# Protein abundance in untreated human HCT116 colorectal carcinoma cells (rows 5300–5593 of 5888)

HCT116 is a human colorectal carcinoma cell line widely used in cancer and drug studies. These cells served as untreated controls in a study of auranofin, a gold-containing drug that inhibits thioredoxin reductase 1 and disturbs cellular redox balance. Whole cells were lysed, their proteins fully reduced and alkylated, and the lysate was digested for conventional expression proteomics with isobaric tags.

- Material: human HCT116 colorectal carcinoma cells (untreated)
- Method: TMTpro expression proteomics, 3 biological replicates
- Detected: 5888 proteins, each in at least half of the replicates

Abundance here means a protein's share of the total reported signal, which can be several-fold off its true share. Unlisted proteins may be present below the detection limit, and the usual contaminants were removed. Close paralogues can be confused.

- TICAM1, TIR domain-containing adapter molecule 1 — 2.6 ppm
- ZNF574, Zinc finger protein 574 — 2.6 ppm
- POLB, DNA polymerase beta — 2.6 ppm
- WDR62, WD repeat-containing protein 62 — 2.6 ppm
- FAM76A, Protein FAM76A — 2.6 ppm
- TDRKH, Tudor and KH domain-containing protein — 2.6 ppm
- AACS, Acetoacetyl-CoA synthetase — 2.6 ppm
- KANK1, KN motif and ankyrin repeat domain-containing protein 1 — 2.6 ppm
- TRIM38, E3 ubiquitin-protein ligase TRIM38 — 2.6 ppm
- APOO, MICOS complex subunit MIC26 — 2.6 ppm
- ACD, Adrenocortical dysplasia protein homolog — 2.6 ppm
- C9orf40, Uncharacterized protein C9orf40 — 2.6 ppm
- ZNF503, Zinc finger protein 503 — 2.6 ppm
- CDC6, Cell division control protein 6 homolog — 2.6 ppm
- NOL9, Polynucleotide 5'-hydroxyl-kinase NOL9 — 2.6 ppm
- PDE5A, cGMP-specific 3',5'-cyclic phosphodiesterase — 2.6 ppm
- RP2, Protein XRP2 — 2.6 ppm
- ALMS1, Centrosome-associated protein ALMS1 — 2.6 ppm
- CPNE8, Copine-8 — 2.6 ppm
- MTARC1, Mitochondrial amidoxime-reducing component 1 — 2.5 ppm
- VPS37C, Vacuolar protein sorting-associated protein 37C — 2.5 ppm
- KDF1, Keratinocyte differentiation factor 1 — 2.5 ppm
- TIMP2, Metalloproteinase inhibitor 2 — 2.5 ppm
- PEX3, Peroxisomal biogenesis factor 3 — 2.5 ppm
- SLC25A19, Mitochondrial thiamine pyrophosphate carrier — 2.5 ppm
- PPOX, Protoporphyrinogen oxidase — 2.5 ppm
- VARS2, Valine--tRNA ligase, mitochondrial — 2.5 ppm
- QSOX1, Sulfhydryl oxidase 1 — 2.5 ppm
- SQLE, Squalene monooxygenase — 2.5 ppm
- AP1S1, AP-1 complex subunit sigma-1A — 2.5 ppm
- YAF2, YY1-associated factor 2 — 2.5 ppm
- SPTBN2, Spectrin beta chain, non-erythrocytic 2 — 2.5 ppm
- UEVLD, Ubiquitin-conjugating enzyme E2 variant 3 — 2.5 ppm
- KCTD2, BTB/POZ domain-containing protein KCTD2 — 2.5 ppm
- PATJ, InaD-like protein — 2.5 ppm
- TIMM22, Mitochondrial import inner membrane translocase subunit Tim22 — 2.5 ppm
- SH3BP5L, SH3 domain-binding protein 5-like — 2.5 ppm
- VMA22, Vacuolar ATPase assembly protein VMA22 — 2.5 ppm
- GSE1, Genetic suppressor element 1 — 2.5 ppm
- STIM1, Stromal interaction molecule 1 — 2.5 ppm
- C3orf38, Uncharacterized protein C3orf38 — 2.4 ppm
- PEX1, Peroxisomal ATPase PEX1 — 2.4 ppm
- MTERF3, Transcription termination factor 3, mitochondrial — 2.4 ppm
- DLG5, Disks large homolog 5 — 2.4 ppm
- RPAP2, Putative RNA polymerase II subunit B1 CTD phosphatase RPAP2 — 2.4 ppm
- TRAK2, Trafficking kinesin-binding protein 2 — 2.4 ppm
- DMXL1, DmX-like protein 1 — 2.4 ppm
- TOR3A, Torsin-3A — 2.4 ppm
- PITPNC1, Cytoplasmic phosphatidylinositol transfer protein 1 — 2.4 ppm
- CDK11A, Cyclin-dependent kinase 11A — 2.4 ppm
- GEN1, Flap endonuclease GEN homolog 1 — 2.4 ppm
- COMMD10, COMM domain-containing protein 10 — 2.4 ppm
- ECSIT, Evolutionarily conserved signaling intermediate in Toll pathway, mitochondrial — 2.4 ppm
- GPATCH3, G patch domain-containing protein 3 — 2.4 ppm
- TRABD, TraB domain-containing protein — 2.4 ppm
- AK6, Adenylate kinase isoenzyme 6 — 2.4 ppm
- CBR3, Carbonyl reductase [NADPH] 3 — 2.4 ppm
- ATRN, Attractin — 2.4 ppm
- RPUSD4, Pseudouridylate synthase RPUSD4, mitochondrial — 2.4 ppm
- EPHB4, Ephrin type-B receptor 4 — 2.4 ppm
- TEX2, Testis-expressed protein 2 — 2.4 ppm
- RASSF3, Ras association domain-containing protein 3 — 2.4 ppm
- KAT6B, Histone acetyltransferase KAT6B — 2.4 ppm
- NFX1, Transcriptional repressor NF-X1 — 2.3 ppm
- EYA3, Protein phosphatase EYA3 — 2.3 ppm
- RAB8B, Ras-related protein Rab-8B — 2.3 ppm
- HAUS2, HAUS augmin-like complex subunit 2 — 2.3 ppm
- UBE4A, Ubiquitin conjugation factor E4 A — 2.3 ppm
- WDR5B, WD repeat-containing protein 5B — 2.3 ppm
- DNAJC19, Mitochondrial import inner membrane translocase subunit TIM14 — 2.3 ppm
- RIPK2, Receptor-interacting serine/threonine-protein kinase 2 — 2.3 ppm
- MED21, Mediator of RNA polymerase II transcription subunit 21 — 2.3 ppm
- WDR76, WD repeat-containing protein 76 — 2.3 ppm
- UBE2Q2, Ubiquitin-conjugating enzyme E2 Q2 — 2.3 ppm
- GPSM2, G-protein-signaling modulator 2 — 2.3 ppm
- TOM1L2, TOM1-like protein 2 — 2.3 ppm
- FAM234B, Protein FAM234B — 2.3 ppm
- MMGT1, ER membrane protein complex subunit 5 — 2.3 ppm
- MAGED1, Melanoma-associated antigen D1 — 2.3 ppm
- CEBPG, CCAAT/enhancer-binding protein gamma — 2.3 ppm
- HINT3, Adenosine 5'-monophosphoramidase HINT3 — 2.3 ppm
- RAB33B, Ras-related protein Rab-33B — 2.3 ppm
- MYCBP2, E3 ubiquitin-protein ligase MYCBP2 — 2.3 ppm
- H2BC14, Histone H2B type 1-M — 2.3 ppm
- SLF1, SMC5-SMC6 complex localization factor protein 1 — 2.3 ppm
- CNOT8, CCR4-NOT transcription complex subunit 8 — 2.3 ppm
- FAM111A, Serine protease FAM111A — 2.3 ppm
- CMIP, C-Maf-inducing protein — 2.2 ppm
- CHD7, Chromodomain-helicase-DNA-binding protein 7 — 2.2 ppm
- TRNAU1AP, tRNA selenocysteine 1-associated protein 1 — 2.2 ppm
- NRDE2, Nuclear exosome regulator NRDE2 — 2.2 ppm
- AKR1E2, 1,5-anhydro-D-fructose reductase — 2.2 ppm
- TADA1, Transcriptional adapter 1 — 2.2 ppm
- DPF1, Zinc finger protein neuro-d4 — 2.2 ppm
- FAM204A, Protein FAM204A — 2.2 ppm
- FAM89A, Protein FAM89A — 2.2 ppm
- CRBN, Protein cereblon — 2.2 ppm
- CKM, Creatine kinase M-type — 2.2 ppm
- ELMO1, Engulfment and cell motility protein 1 — 2.2 ppm
- BLOC1S1, Biogenesis of lysosome-related organelles complex 1 subunit 1 — 2.2 ppm
- TRADD, Tumor necrosis factor receptor type 1-associated DEATH domain protein — 2.2 ppm
- DOCK1, Dedicator of cytokinesis protein 1 — 2.2 ppm
- ARAF, Serine/threonine-protein kinase A-Raf — 2.2 ppm
- TAF11, Transcription initiation factor TFIID subunit 11 — 2.2 ppm
- CASTOR2, Cytosolic arginine sensor for mTORC1 subunit 2 — 2.2 ppm
- TAF1L, Transcription initiation factor TFIID subunit 1-like — 2.2 ppm
- RELL1, RELT-like protein 1 — 2.2 ppm
- DERL1, Derlin-1 — 2.2 ppm
- MEX3D, RNA-binding protein MEX3D — 2.2 ppm
- CLOCK, Circadian locomoter output cycles protein kaput — 2.2 ppm
- SRSF8, Serine/arginine-rich splicing factor 8 — 2.2 ppm
- FAM111B, Serine protease FAM111B — 2.1 ppm
- ZCCHC7, Zinc finger CCHC domain-containing protein 7 — 2.1 ppm
- RPS6KB2, Ribosomal protein S6 kinase beta-2 — 2.1 ppm
- MGRN1, E3 ubiquitin-protein ligase MGRN1 — 2.1 ppm
- DHTKD1, 2-oxoadipate dehydrogenase complex component E1 — 2.1 ppm
- NEU1, Sialidase-1 — 2.1 ppm
- H3-4, Histone H3.1t — 2.1 ppm
- EHHADH, Peroxisomal bifunctional enzyme — 2.1 ppm
- PUSL1, tRNA pseudouridine synthase-like 1 — 2.1 ppm
- OAZ2, Ornithine decarboxylase antizyme 2 — 2.1 ppm
- ASCC2, Activating signal cointegrator 1 complex subunit 2 — 2.1 ppm
- SCML2, Sex comb on midleg-like protein 2 — 2.1 ppm
- TRIM3, Tripartite motif-containing protein 3 — 2.1 ppm
- FAU, Ubiquitin-like FUBI-ribosomal protein eS30 fusion protein — 2.1 ppm
- RAP1GAP, Rap1 GTPase-activating protein 1 — 2.1 ppm
- WDR59, GATOR2 complex protein WDR59 — 2.1 ppm
- SOCS6, Suppressor of cytokine signaling 6 — 2.1 ppm
- PDLIM3, PDZ and LIM domain protein 3 — 2.1 ppm
- INPPL1, Phosphatidylinositol 3,4,5-trisphosphate 5-phosphatase 2 — 2.1 ppm
- CD99, CD99 antigen — 2.1 ppm
- RNF166, E3 ubiquitin-protein ligase RNF166 — 2.1 ppm
- HEATR6, HEAT repeat-containing protein 6 — 2.1 ppm
- KAT2B, Histone acetyltransferase KAT2B — 2.1 ppm
- SNCB, Beta-synuclein — 2.1 ppm
- RGPD8, RANBP2-like and GRIP domain-containing protein 8 — 2.1 ppm
- SAV1, Protein salvador homolog 1 — 2.1 ppm
- TBK1, Serine/threonine-protein kinase TBK1 — 2 ppm
- LDLRAP1, Low density lipoprotein receptor adapter protein 1 — 2 ppm
- TIMM29, Mitochondrial import inner membrane translocase subunit Tim29 — 2 ppm
- ENTPD5, Nucleoside diphosphate phosphatase ENTPD5 — 2 ppm
- DCP2, m7GpppN-mRNA hydrolase — 2 ppm
- PLD2, Phospholipase D2 — 2 ppm
- OSBPL2, Oxysterol-binding protein-related protein 2 — 2 ppm
- UAP1L1, UDP-N-acetylhexosamine pyrophosphorylase-like protein 1 — 2 ppm
- TARBP2, RISC-loading complex subunit TARBP2 — 2 ppm
- TRIT1, tRNA dimethylallyltransferase — 2 ppm
- SMG6, Telomerase-binding protein EST1A — 2 ppm
- PHLDA3, Pleckstrin homology-like domain family A member 3 — 2 ppm
- NDUFAF7, Protein arginine methyltransferase NDUFAF7, mitochondrial — 2 ppm
- RASAL1, RasGAP-activating-like protein 1 — 2 ppm
- C2CD2, C2 domain-containing protein 2 — 2 ppm
- COX6A1, Cytochrome c oxidase subunit 6A1, mitochondrial — 2 ppm
- RMI2, RecQ-mediated genome instability protein 2 — 2 ppm
- SMG7, Nonsense-mediated mRNA decay factor SMG7 — 2 ppm
- XPO6, Exportin-6 — 2 ppm
- PRKACB, cAMP-dependent protein kinase catalytic subunit beta — 2 ppm
- CDC7, Cell division cycle 7-related protein kinase — 2 ppm
- HOMER3, Homer protein homolog 3 — 2 ppm
- TAF13, Transcription initiation factor TFIID subunit 13 — 2 ppm
- ZNF460, Zinc finger protein 460 — 2 ppm
- NOMO2, BOS complex subunit NOMO2 — 2 ppm
- BRCA1, Breast cancer type 1 susceptibility protein — 2 ppm
- PPP2R5C, Serine/threonine-protein phosphatase 2A 56 kDa regulatory subunit gamma isoform — 2 ppm
- PI4KA, Phosphatidylinositol 4-kinase alpha — 2 ppm
- OGDHL, 2-oxoglutarate dehydrogenase-like, mitochondrial — 2 ppm
- PEX11B, Peroxisomal membrane protein 11B — 2 ppm
- PRKD2, Serine/threonine-protein kinase D2 — 2 ppm
- TNRC6C, Trinucleotide repeat-containing gene 6C protein — 2 ppm
- MED14, Mediator of RNA polymerase II transcription subunit 14 — 1.9 ppm
- PHKA1, Phosphorylase b kinase regulatory subunit alpha, skeletal muscle isoform — 1.9 ppm
- EXOG, Nuclease EXOG, mitochondrial — 1.9 ppm
- DTNBP1, Dysbindin — 1.9 ppm
- RNF31, E3 ubiquitin-protein ligase RNF31 — 1.9 ppm
- POGLUT2, Protein O-glucosyltransferase 2 — 1.9 ppm
- SNX30, Sorting nexin-30 — 1.9 ppm
- PKMYT1, Membrane-associated tyrosine- and threonine-specific cdc2-inhibitory kinase — 1.9 ppm
- ANKRD27, Ankyrin repeat domain-containing protein 27 — 1.9 ppm
- R3HDM4, R3H domain-containing protein 4 — 1.9 ppm
- IFT20, Intraflagellar transport protein 20 homolog — 1.9 ppm
- FOXRED2, FAD-dependent oxidoreductase domain-containing protein 2 — 1.9 ppm
- MYH7B, Myosin-7B — 1.9 ppm
- CCT6B, T-complex protein 1 subunit zeta-2 — 1.9 ppm
- DGCR8, Microprocessor complex subunit DGCR8 — 1.8 ppm
- POLR3B, DNA-directed RNA polymerase III subunit RPC2 — 1.8 ppm
- PLCD3, 1-phosphatidylinositol 4,5-bisphosphate phosphodiesterase delta-3 — 1.8 ppm
- LARGE1, Xylosyl- and glucuronyltransferase LARGE1 — 1.8 ppm
- NIBAN1, Protein Niban 1 — 1.8 ppm
- ADPRH, ADP-ribosylhydrolase ARH1 — 1.8 ppm
- MED7, Mediator of RNA polymerase II transcription subunit 7 — 1.8 ppm
- IFT57, Intraflagellar transport protein 57 homolog — 1.8 ppm
- ARL6IP5, PRA1 family protein 3 — 1.8 ppm
- ERMP1, Endoplasmic reticulum metallopeptidase 1 — 1.8 ppm
- ANP32D, Acidic leucine-rich nuclear phosphoprotein 32 family member D — 1.8 ppm
- PIK3CB, Phosphatidylinositol 4,5-bisphosphate 3-kinase catalytic subunit beta isoform — 1.8 ppm
- PHLDB1, Pleckstrin homology-like domain family B member 1 — 1.8 ppm
- MTMR14, Phosphatidylinositol-3,5-bisphosphate 3-phosphatase MTMR14 — 1.8 ppm
- DYNC2I2, Cytoplasmic dynein 2 intermediate chain 2 — 1.8 ppm
- YIPF6, Protein YIPF6 — 1.8 ppm
- NDUFB11, NADH dehydrogenase [ubiquinone] 1 beta subcomplex subunit 11, mitochondrial — 1.8 ppm
- HYCC1, Hyccin — 1.8 ppm
- HLA-E, HLA class I histocompatibility antigen, alpha chain E — 1.8 ppm
- TMEM184B, Transmembrane protein 184B — 1.8 ppm
- ADGRE2, Adhesion G protein-coupled receptor E2 — 1.8 ppm
- CCDC146, Coiled-coil domain-containing protein 146 — 1.8 ppm
- TMEM131, Transmembrane protein 131 — 1.8 ppm
- GZF1, GDNF-inducible zinc finger protein 1 — 1.7 ppm
- FBXL12, F-box/LRR-repeat protein 12 — 1.7 ppm
- RNF213, E3 ubiquitin-protein ligase RNF213 — 1.7 ppm
- COX6C, Cytochrome c oxidase subunit 6C — 1.7 ppm
- CNNM2, Metal transporter CNNM2 — 1.7 ppm
- MED29, Mediator of RNA polymerase II transcription subunit 29 — 1.7 ppm
- SEMA4B, Semaphorin-4B — 1.7 ppm
- ENO3, Beta-enolase — 1.7 ppm
- SLC4A7, Sodium bicarbonate cotransporter 3 — 1.7 ppm
- DDX19B, ATP-dependent RNA helicase DDX19B — 1.7 ppm
- THEM6, Protein THEM6 — 1.7 ppm
- PALM3, Paralemmin-3 — 1.7 ppm
- KALRN, Kalirin — 1.7 ppm
- CRADD, Death domain-containing protein CRADD — 1.7 ppm
- RNF169, E3 ubiquitin-protein ligase RNF169 — 1.7 ppm
- KATNA1, Katanin p60 ATPase-containing subunit A1 — 1.7 ppm
- RAB43, Ras-related protein Rab-43 — 1.7 ppm
- KLHL7, Kelch-like protein 7 — 1.7 ppm
- MTRF1L, Peptide chain release factor 1-like, mitochondrial — 1.7 ppm
- LDAH, Lipid droplet-associated hydrolase — 1.6 ppm
- OSBPL10, Oxysterol-binding protein-related protein 10 — 1.6 ppm
- TRAF7, E3 ubiquitin-protein ligase TRAF7 — 1.6 ppm
- DNAJC16, DnaJ homolog subfamily C member 16 — 1.6 ppm
- ARHGAP35, Rho GTPase-activating protein 35 — 1.6 ppm
- FYTTD1, UAP56-interacting factor — 1.6 ppm
- FOXJ3, Forkhead box protein J3 — 1.6 ppm
- MYO10, Unconventional myosin-X — 1.6 ppm
- IRAK1, Interleukin-1 receptor-associated kinase 1 — 1.6 ppm
- CMTM7, CKLF-like MARVEL transmembrane domain-containing protein 7 — 1.6 ppm
- ASXL1, Polycomb group protein ASXL1 — 1.6 ppm
- H2BC20P, Putative histone H2B type 2-C — 1.6 ppm
- ENDOG, Endonuclease G, mitochondrial — 1.6 ppm
- NES, Nestin — 1.6 ppm
- TGIF1, Homeobox protein TGIF1 — 1.6 ppm
- LNPK, Endoplasmic reticulum junction formation protein lunapark — 1.6 ppm
- PTRH1, Peptidyl-tRNA hydrolase — 1.6 ppm
- RINT1, RAD50-interacting protein 1 — 1.6 ppm
- ERCC1, DNA excision repair protein ERCC-1 — 1.6 ppm
- ARID3A, AT-rich interactive domain-containing protein 3A — 1.6 ppm
- MDM2, E3 ubiquitin-protein ligase Mdm2 — 1.6 ppm
- SELENOO, Protein adenylyltransferase SelO, mitochondrial — 1.6 ppm
- MIS18BP1, Mis18-binding protein 1 — 1.5 ppm
- DOT1L, Histone-lysine N-methyltransferase, H3 lysine-79 specific — 1.5 ppm
- VANGL1, Vang-like protein 1 — 1.5 ppm
- KXD1, KxDL motif-containing protein 1 — 1.5 ppm
- RBM4B, RNA-binding protein 4B — 1.5 ppm
- BLOC1S6, Biogenesis of lysosome-related organelles complex 1 subunit 6 — 1.5 ppm
- ATF6, Cyclic AMP-dependent transcription factor ATF-6 alpha — 1.5 ppm
- CHTF8, Chromosome transmission fidelity protein 8 homolog — 1.5 ppm
- PLEK2, Pleckstrin-2 — 1.5 ppm
- TDRD7, Tudor domain-containing protein 7 — 1.5 ppm
- NINL, Ninein-like protein — 1.5 ppm
- APLP2, Amyloid beta precursor like protein 2 — 1.5 ppm
- PTCD2, Pentatricopeptide repeat-containing protein 2, mitochondrial — 1.5 ppm
- TBL1X, F-box-like/WD repeat-containing protein TBL1X — 1.5 ppm
- RREB1, Ras-responsive element-binding protein 1 — 1.5 ppm
- ITPR2, Inositol 1,4,5-trisphosphate-gated calcium channel ITPR2 — 1.5 ppm
- MRPL30, Large ribosomal subunit protein uL30m — 1.5 ppm
- ZNF468, Zinc finger protein 468 — 1.5 ppm
- INTS10, Integrator complex subunit 10 — 1.5 ppm
- EEF1AKMT4, EEF1A lysine methyltransferase 4 — 1.5 ppm
- MB21D2, Nucleotidyltransferase MB21D2 — 1.4 ppm
- NBN, Nibrin — 1.4 ppm
- ASAP1, Arf-GAP with SH3 domain, ANK repeat and PH domain-containing protein 1 — 1.4 ppm
- ULBP3, UL16-binding protein 3 — 1.4 ppm
- RELB, Transcription factor RelB — 1.4 ppm
- YOD1, Ubiquitin thioesterase OTU1 — 1.4 ppm
- TEPSIN, AP-4 complex accessory subunit Tepsin — 1.4 ppm
- IKBKB, Inhibitor of nuclear factor kappa-B kinase subunit beta — 1.4 ppm
- CBX2, Chromobox protein homolog 2 — 1.4 ppm
- MRPL52, Large ribosomal subunit protein mL52 — 1.4 ppm
- SMARCD3, SWI/SNF-related matrix-associated actin-dependent regulator of chromatin subfamily D member 3 — 1.4 ppm
- KPTN, KICSTOR complex protein kaptin — 1.4 ppm
- SENP1, Sentrin-specific protease 1 — 1.4 ppm
- PTP4A1, Protein tyrosine phosphatase type IVA 1 — 1.4 ppm
- WWP2, NEDD4-like E3 ubiquitin-protein ligase WWP2 — 1.4 ppm
- CCP110, Centriolar coiled-coil protein of 110 kDa — 1.4 ppm
- SBF1, Myotubularin-related protein 5 — 1.4 ppm
- RBM15B, Putative RNA-binding protein 15B — 1.4 ppm
- SMARCD1, SWI/SNF-related matrix-associated actin-dependent regulator of chromatin subfamily D member 1 — 1.4 ppm
- CAMLG, Guided entry of tail-anchored proteins factor CAMLG — 1.4 ppm
- POP4, Ribonuclease P protein subunit p29 — 1.4 ppm
- AKAP17A, A-kinase anchor protein 17A — 1.4 ppm
- TNFAIP8, Tumor necrosis factor alpha-induced protein 8 — 1.4 ppm
- SKIC3, Superkiller complex protein 3 — 1.4 ppm
- ZBTB40, Zinc finger and BTB domain-containing protein 40 — 1.4 ppm
- KIF13B, Kinesin-like protein KIF13B — 1.4 ppm
- WASHC3, WASH complex subunit 3 — 1.4 ppm